# Neurospora crassa Carboxypeptidase (NCU06720)

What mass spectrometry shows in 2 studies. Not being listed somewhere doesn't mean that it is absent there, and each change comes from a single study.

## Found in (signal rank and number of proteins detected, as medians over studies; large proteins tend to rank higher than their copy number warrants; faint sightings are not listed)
mycelium  no. 620 of 3600 (1 study)
cultured cells  no. 950 of 3600 (1 study)
conidia  no. 1300 of 3600 (1 study)